# Small molecules in brown adipose tissue of sedentary adult female F344 rats

Brown adipose tissue was collected from adult female Fischer 344 rats that served as sedentary controls in an eight-week treadmill endurance training study. The controls were placed on a stationary treadmill on the same weekly schedule as the trained rats. The tissue was powdered and profiled by untargeted reversed-phase liquid chromatography–mass spectrometry in positive ion mode, which favours phospholipids, acylcarnitines and other readily protonated metabolites.

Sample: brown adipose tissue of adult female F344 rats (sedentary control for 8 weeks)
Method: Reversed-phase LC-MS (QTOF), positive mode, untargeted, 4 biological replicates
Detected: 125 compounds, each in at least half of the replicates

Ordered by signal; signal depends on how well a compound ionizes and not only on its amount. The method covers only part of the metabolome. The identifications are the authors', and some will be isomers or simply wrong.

Rank	Molecule
1	LPC 16:0
2	LPC 18:2
3	PC 34:1
4	PC 36:2
5	LPC 20:4
6	PC 36:3
7	LPC 20:3
8	LPC 18:1
9	PC 34:2
10	CAR 18:1
11	CAR 18:0
12	CAR 16:0
13	PC 36:4
14	PC 32:1
15	CAR 18:2
16	PC 38:6
17	DG 34:2
18	SM 42:2;O2
19	PC 32:0
20	CAR 2:0
21	Carnitine
22	SM 34:2;O2
23	CAR 14:0
24	PC 32:2
25	Creatine
26	Pantothenic acid
27	CAR 16:1
28	DG 36:3
29	PC 40:6
30	Nicotinamide
31	Choline
32	CAR 4:0
33	LPC 17:0
34	LPC 16:1
35	PC 28:0
36	CAR 20:0
37	DG 34:1
38	PC 35:2
39	PC 34:4
40	Deoxyguanosine
41	CAR 5:0
42	Hypoxanthine
43	SM 40:1;O2
44	SM 36:1;O2
45	CAR 14:1
46	CAR 12:0
47	SM 42:1;O2
48	Guanine
49	MG 18:1
50	PC 34:3
51	SM 40:2;O2
52	LPC 14:0
53	SM 32:1;O2
54	CAR 3:0
55	CAR 16:2
56	GMP
57	LPC 20:0
58	LPE 18:2
59	Ile-Pro
60	Inosine
61	LPE 18:0
62	CAR 6:0
63	SM 36:2;O2
64	Leu-Pro
65	LPC 15:0
66	SM 35:1;O2
67	DG 32:1
68	CAR 10:0
69	PC 35:3
70	PC 30:0
71	Valine
72	Tryptophan
73	CAR 14:2
74	Leucine or Isoleucine
75	Uric acid
76	CAR 8:0
77	Proline
78	DG 32:0
79	PC 33:2
80	DG 18:1_18:1
81	N-Undecanoylglycine
82	CAR 5:0;OH
83	Sphingosine
84	5'-Methylthioadenosine
85	Leucine
86	gamma-Glutamyltyrosine
87	Glycerophosphocholine
88	Glycocholic acid
89	PC 40:8
90	CAR 12:1
91	Sphinganine
92	Glutamine
93	FA 18:2
94	Uracil
95	Sphingosine 1-phosphate
96	MG 14:0
97	Isoleucine
98	CAR 16:3
99	CAR 10:1
100	alpha-Tocopherol
101	FA 18:1
102	gamma-Glutamylisoleucine
103	gamma-Glutamylleucine
104	Kynurenine
105	FA 16:1
106	Serotonin
107	CAR 10:0;OH
108	Hippuric acid
109	FA 12:0;NH2
110	Cytidine
111	Deoxycholic acid
112	Indole-3-propionic acid
113	CAR 8:1
114	CAR 9:0
115	Ile-Ile
116	Glu-Phe
117	Ile-Val
118	CAR 5:1
119	CAR 8:0;OH
120	Glucose
121	CAR 11:0
122	2-Piperidinone
123	Aspartyl-Leucine
124	3-Hydroxyphenylvaleric acid
125	Lysine

Lysophosphatidylcholines and phosphatidylcholines lead the list, followed by long-chain acylcarnitines such as CAR 18:1, CAR 18:0 and CAR 16:0, as expected for a tissue that oxidizes fatty acids in its mitochondria to generate heat. Bile acids and gut-microbial metabolites such as hippuric acid and indole-3-propionic acid probably come from blood in this well-perfused tissue.